== Protein composition of immunodepleted knee synovial fluid from human osteoarthritis patients [1-174 of 349] ==

Synovial fluid was drawn by needle aspiration from swollen, painful knees of patients with osteoarthritis, a degenerative and largely non-inflammatory joint disease. Cells were spun out, and an antibody column removed the 14 most abundant plasma proteins, including albumin, immunoglobulins, transferrin, haptoglobin, fibrinogen and complement C3. The remaining proteins were digested and measured by label-free mass spectrometry.

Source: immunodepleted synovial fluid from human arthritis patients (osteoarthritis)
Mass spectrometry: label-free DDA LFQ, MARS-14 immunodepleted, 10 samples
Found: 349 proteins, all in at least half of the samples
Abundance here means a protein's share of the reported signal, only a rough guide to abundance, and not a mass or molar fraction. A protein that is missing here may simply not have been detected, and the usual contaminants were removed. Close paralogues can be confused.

HPX: 96000 ppm; GC: 78000 ppm; CP: 57000 ppm; CFH: 50000 ppm; CFB: 48000 ppm; A1BG: 40000 ppm; C4B: 36000 ppm; APOH: 33000 ppm; PLG: 32000 ppm; APOA4: 31000 ppm; AZGP1: 27000 ppm; AHSG: 26000 ppm; KNG1: 25000 ppm; ITIH2: 24000 ppm.
SERPINC1: 22000 ppm; F2: 22000 ppm; FN1: 20000 ppm; ITIH1: 15000 ppm; SERPINA3: 14000 ppm; AFM: 14000 ppm; GSN: 13000 ppm; COMP: 12000 ppm; ACAN: 11000 ppm; AMBP: 10000 ppm; HRG: 10000 ppm; LUM: 10000 ppm; RBP4: 10000 ppm; ITIH4: 10000 ppm.
VTN: 9500 ppm; CFI: 8900 ppm; C3: 8300 ppm; FGA: 7600 ppm; APOB: 7500 ppm; LRG1: 7100 ppm; C9: 6600 ppm; C7: 6600 ppm; C6: 5400 ppm; CRTAC1: 5200 ppm; SERPINF1: 5200 ppm; CLEC3B: 5000 ppm; CLU: 4500 ppm; AGT: 4500 ppm.
F12: 4200 ppm; CFHR1: 3900 ppm; PGLYRP2: 3900 ppm; C1R: 3700 ppm; C5: 3500 ppm; PRG4: 3300 ppm; SERPINF2: 3100 ppm; C8B: 3100 ppm; C8A: 2800 ppm; FGB: 2700 ppm; ECM1: 2600 ppm; C1S: 2500 ppm; CFD: 2400 ppm; CFP: 2200 ppm.
C2: 2100 ppm; C8G: 2000 ppm; KLKB1: 1600 ppm; VCAN: 1500 ppm; PCOLCE: 1500 ppm; IGFBP6: 1500 ppm; APOA2: 1500 ppm; C1QB: 1500 ppm; MST1: 1400 ppm; ITIH3: 1300 ppm; ALB: 1300 ppm; C1QC: 1300 ppm; APOE: 1100 ppm; FGG: 1100 ppm.
CST3: 1100 ppm; EFEMP1: 1100 ppm; ACTB: 1000 ppm; IGFALS: 1000 ppm; PROS1: 950 ppm; CD163: 950 ppm; IGFBP4: 950 ppm; B2M: 920 ppm; SERPINA7: 910 ppm; F13B: 880 ppm; SERPING1: 870 ppm; HABP2: 840 ppm; HGFAC: 800 ppm; CPB2: 800 ppm.
FBLN1: 780 ppm; DEFA3/DEFA1: 770 ppm; F10: 760 ppm; LYZ: 750 ppm; COL1A1: 730 ppm; FETUB: 720 ppm; CILP: 710 ppm; F11: 660 ppm; CPN2: 650 ppm; ATRN: 640 ppm; SOD3: 640 ppm; COL6A3: 620 ppm; RNASE1: 620 ppm; IGFBP3: 590 ppm.
SERPINA4: 580 ppm; PTGDS: 570 ppm; CD44: 550 ppm; CFHR2: 540 ppm; SELENOP: 440 ppm; APCS: 430 ppm; TIMP1: 430 ppm; LRP1: 420 ppm; CPN1: 410 ppm; SERPIND1: 410 ppm; MMP3: 400 ppm; THBS4: 390 ppm; TTR: 390 ppm; MMP2: 370 ppm.
CD14: 370 ppm; HSPG2: 370 ppm; IGF2: 330 ppm; IGF1: 320 ppm; C4A: 320 ppm; CHI3L1: 320 ppm; COL1A2: 310 ppm; ABI3BP: 300 ppm; GABRG1: 300 ppm; ANG: 290 ppm; ALDOA: 290 ppm; BTD: 280 ppm; SELL: 270 ppm; C1QA: 270 ppm.
F9: 260 ppm; COL5A1: 260 ppm; TIMP2: 250 ppm; SHBG: 240 ppm; C1RL: 210 ppm; TMSB4X: 200 ppm; CILP2: 200 ppm; ROCK2: 200 ppm; MASP1: 190 ppm; COL3A1: 180 ppm; GPX3: 180 ppm; VASN: 180 ppm; FSTL1: 170 ppm; DKK3: 170 ppm.
PLA2G2A: 170 ppm; TGFBI: 160 ppm; DSP: 160 ppm, found in 9 of 10; PROZ: 160 ppm, found in 9 of 10; VIM: 150 ppm, found in 9 of 10; VCAM1: 150 ppm; FCGR3B: 150 ppm; SPARCL1: 150 ppm; PPIA: 150 ppm; QSOX1: 140 ppm; IGFBP7: 140 ppm; S100A9: 140 ppm, found in 8 of 10; FCN3: 140 ppm, found in 9 of 10; IGFBP2: 140 ppm.
SERPINA5: 130 ppm; AHNAK: 130 ppm; CD248: 130 ppm; MBL2: 130 ppm, found in 9 of 10; RNASE4: 130 ppm; BCHE: 120 ppm; CTSZ: 120 ppm; CTBS: 120 ppm; APOC3: 120 ppm; PI16: 110 ppm; SPP1: 110 ppm; TNC: 110 ppm, found in 9 of 10; CHL1: 110 ppm; CD5L: 110 ppm.
CRISP3: 110 ppm; CD59: 110 ppm; ICOSLG: 110 ppm; IGFBP5: 110 ppm; CDH13: 100 ppm; HAPLN1: 100 ppm, found in 9 of 10.

Values are each protein's share of the total measured intensity, not absolute amounts. Most of the top entries are plasma proteins that filter into the joint, such as hemopexin, vitamin D-binding protein, ceruloplasmin and complement factors. Joint-derived matrix proteins also rank high, including cartilage oligomeric matrix protein, aggrecan, lumican, cartilage acidic protein 1 and the lubricant proteoglycan 4. Because the depletion column targets them, fibrinogen, complement C3 and the other removed proteins rank lower here than in untreated fluid.